**Bos taurus Protein archease (ZBTB8OS) [Q2YDE7]**

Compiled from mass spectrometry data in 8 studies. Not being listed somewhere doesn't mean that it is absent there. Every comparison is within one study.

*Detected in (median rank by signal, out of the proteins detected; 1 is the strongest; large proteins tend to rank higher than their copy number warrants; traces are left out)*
submandibular gland: no. 580 of 3100 (1 study)
rumen wall: no. 270 of 560 (1 study)
liver: no. 400 of 720 (1 study)
testis: no. 1500 of 4400 (1 study)
MDBK cells: no. 1400 of 3100 (1 study)
MDBK cells (Bos taurus with Caprine alphaherpesvirus 1): no. 1500 of 3100 (1 study)
myoblasts: no. 2000 of 4800 (1 study)
granulosa cells: no. 2100 of 4100 (1 study)
kidney: no. 2700 of 5200 (1 study)
arcuate nucleus: no. 3000 of 4300 (1 study)